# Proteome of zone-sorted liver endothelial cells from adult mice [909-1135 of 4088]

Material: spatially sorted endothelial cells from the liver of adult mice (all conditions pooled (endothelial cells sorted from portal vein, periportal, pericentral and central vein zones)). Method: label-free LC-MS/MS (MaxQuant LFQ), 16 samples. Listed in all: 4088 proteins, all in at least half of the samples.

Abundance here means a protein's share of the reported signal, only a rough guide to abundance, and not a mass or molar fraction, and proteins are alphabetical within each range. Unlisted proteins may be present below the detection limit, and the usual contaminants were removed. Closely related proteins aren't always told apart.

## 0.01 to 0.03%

| gene | accession |
| --- | --- |
| Abce1 | P61222 |
| Acadvl | P50544 |
| Acsl1 | P41216 |
| Actl6a | Q9Z2N8 |
| Adgrg3 | Q8R0T6 |
| Adgrl2 | Q8JZZ7 |
| Ago3 | Q8CJF9 |
| Aldh7a1 | Q9DBF1 |
| Alyref/Alyref2 | O08583 |
| Anxa4 | P97429 |
| Arfip1 | G5E8V9 |
| Arhgap17 | Q3UIA2 |
| Arhgef2 | Q60875 |
| Arsa | P50428 |
| Atic | Q9CWJ9 |
| Atp11c | Q9QZW0 |
| Atp13a1 | Q9EPE9 |
| Atp2b1 | G5E829 |
| Atp6v1h | Q8BVE3 |
| Ca8 | P28651 |
| Caprin1 | Q60865 |
| Ccar1 | Q8CH18 |
| Cdc5l | Q6A068 |
| Ces1c | P23953 |
| Clasp2 | Q8BRT1 |
| Cmas | Q99KK2 |
| Cr1l | Q64735 |
| Csnk2a1 | Q60737 |
| Ctbp1 | O88712 |
| Cyb5a | P56395 |
| Ddx42 | Q810A7 |
| Decr1 | Q9CQ62 |
| Dlc1 | Q9R0Z9 |
| Dlst | Q9D2G2 |
| Dync1li2 | Q6PDL0 |
| Ecpas | Q6PDI5 |
| Edc4 | Q3UJB9 |
| Eef1b | O70251 |
| Eif2s1 | Q6ZWX6 |
| Eif3l | Q8QZY1 |
| Eif5a/Eif5a2 | P63242 |
| Elmo2 | Q8BHL5 |
| Emc1 | Q8C7X2 |
| Ephx1 | Q9D379 |
| Epn1 | Q80VP1 |
| Erg | P81270 |
| Esam | Q925F2 |
| Exoc6 | Q8R313 |
| F8 | Q06194 |
| Farsa | Q8C0C7 |
| Farsb | Q9WUA2 |
| Fkbp5 | Q64378 |
| Flii | Q9JJ28 |
| Fmnl3 | Q6ZPF4 |
| Fmo5 | P97872 |
| Fubp3 | A2AJ72 |
| Fyn | P39688 |
| Gak | Q99KY4 |
| Galk2 | Q68FH4 |
| Gars1 | Q9CZD3 |
| Glyr1 | Q922P9 |
| Gns | Q8BFR4 |
| Golga3 | P55937 |
| Golgb1 | E9QAH1 |
| Gpld1 | O70362 |
| Gpx1 | P11352 |
| Gtf2i | Q9ESZ8 |
| H1-1 | P43275 |
| H6pd | Q8CFX1 |
| Hnrnph2 | P70333 |
| Hook3 | Q8BUK6 |
| Htt | P42859 |
| Iars1 | Q8BU30 |
| Ifit2 | Q64112 |
| Ifit3 | Q64345 |
| Igha | P01878 |
| Impa1 | O55023 |
| Inpp5a | Q7TNC9 |
| Ipo7 | Q9EPL8 |
| Irgm1 | Q60766 |
| Itga6 | Q61739 |
| Itpr1 | P11881 |
| Itsn2 | Q9Z0R6 |
| Kdr | P35918 |
| Khdrbs1 | Q60749 |
| Lamb2 | Q61292 |
| Lifr | P42703 |
| Lrrc47 | Q505F5 |
| Lyve1 | Q8BHC0 |
| Man2b2 | O54782 |
| Man2c1 | Q91W89 |
| Map1s | Q8C052 |
| Metap2 | O08663 |
| Mgat1 | P27808 |
| Mtap | Q9CQ65 |
| Mtch2 | Q791V5 |
| Mtdh | Q80WJ7 |
| Mtmr12 | Q80TA6 |
| Mtor | Q9JLN9 |
| Mtrex | Q9CZU3 |
| Mup18/Mup6/Mup11 | A2BIM8 |
| Myef2 | Q8C854 |
| Myo7a | P97479 |
| Naca | Q60817 |
| Napa | Q9DB05 |
| Naxd | Q9CZ42 |
| Ndufa9 | Q9DC69 |
| Necap2 | Q9D1J1 |
| Nop56 | Q9D6Z1 |
| Npepl1 | Q6NSR8 |
| Nptn | P97300 |
| Nup205 | B9EJ54 |
| Nup93 | Q8BJ71 |
| Nup98 | Q6PFD9 |
| Oat | P29758 |
| Otub1 | Q7TQI3 |
| Oxct1 | Q9D0K2 |
| Parp4 | E9PYK3 |
| Pdha1 | P35486 |
| Pebp1 | P70296 |
| Pgls | Q9CQ60 |
| Pik3r4 | Q8VD65 |
| Pip4k2a | O70172 |
| Plaa | P27612 |
| Plbd1 | Q8VCI0 |
| Plin3 | Q9DBG5 |
| Plod3 | Q9R0E1 |
| Pnkp | Q9JLV6 |
| Poglut3 | G5E897 |
| Polr2a | P08775 |
| Polr2b | Q8CFI7 |
| Ppid | Q9CR16 |
| Ppp1r12a | Q9DBR7 |
| Prkaa1 | Q5EG47 |
| Prmt1 | Q9JIF0 |
| Prpf6 | Q91YR7 |
| Psma5 | Q9Z2U1 |
| Psma6 | Q9QUM9 |
| Psmb1 | O09061 |
| Psmd12 | Q9D8W5 |
| Psmd13 | Q9WVJ2 |
| Psmd7 | P26516 |
| Ptpa | P58389 |
| Ptpra | P18052 |
| Pzp | Q61838 |
| Q91V76 | Q91V76 |
| Qdpr | Q8BVI4 |
| Qki | Q9QYS9 |
| Rad21 | Q61550 |
| Ralgapa2 | A3KGS3 |
| Raly | Q64012 |
| Rap1gds1 | E9Q912 |
| Raver1 | Q9CW46 |
| Rbbp7 | Q60973 |
| Rgl2 | Q61193 |
| Rock1 | P70335 |
| Rpl11 | Q9CXW4 |
| Rpl17 | Q9CPR4 |
| Rpl30 | P62889 |
| Rplp2 | P99027 |
| Rps11 | P62281 |
| Rps12 | P63323 |
| Rps13 | P62301 |
| Rps14 | P62264 |
| Rps16 | P14131 |
| Rps17 | P63276 |
| Rps19 | Q9CZX8 |
| Rps25 | P62852 |
| Safb | D3YXK2 |
| Sar1a | P36536 |
| Sec23ip | Q6NZC7 |
| Sec24b | Q80ZX0 |
| Sec24d | Q6NXL1 |
| Serbp1 | Q9CY58 |
| Serpina1c/Serpina1a | Q00896 |
| Serpina1e | Q00898 |
| Set | Q9EQU5 |
| Sh3gl1 | Q62419 |
| Sh3glb2 | Q8R3V5 |
| Shroom2 | A2ALU4 |
| Sirt2 | Q8VDQ8 |
| Slc25a11 | Q9CR62 |
| Smarca2 | Q6DIC0 |
| Smarca5 | Q91ZW3 |
| Smu1 | Q3UKJ7 |
| Snap23 | O09044 |
| Sntb2 | Q61235 |
| Snx17 | Q8BVL3 |
| Snx8 | Q8CFD4 |
| Sptlc1 | O35704 |
| Srgap2 | Q91Z67 |
| Srp72 | F8VQC1 |
| Srsf4 | Q8VE97 |
| Srsf7 | Q8BL97 |
| Stk25 | Q9Z2W1 |
| Strn3 | Q9ERG2 |
| Strn4 | P58404 |
| Stt3a | P46978 |
| Stx7 | O70439 |
| Sun2 | Q8BJS4 |
| Syne1 | Q6ZWR6 |
| Sypl1 | O09117 |
| Tap1 | P21958 |
| Thrap3 | Q569Z6 |
| Tln2 | Q71LX4 |
| Tlr3 | Q99MB1 |
| Tm9sf2 | P58021 |
| Tmed10 | Q9D1D4 |
| Tmem43 | Q9DBS1 |
| Tmod3 | Q9JHJ0 |
| Tmx3 | Q8BXZ1 |
| Tomm70 | Q9CZW5 |
| Tra2b | P62996 |
| Trappc11 | B2RXC1 |
| Trim25 | Q61510 |
| Triobp | Q99KW3 |
| Ttll12 | Q3UDE2 |
| Twf2 | Q9Z0P5 |
| U2surp | Q6NV83 |
| Ubap2l | Q80X50 |
| Ufl1 | Q8CCJ3 |
| Vps11 | Q91W86 |
| Vps45 | P97390 |
| Vps4b | P46467 |
| Washc4 | Q3UMB9 |
| Xpo7 | Q9EPK7 |
| Yars1 | Q91WQ3 |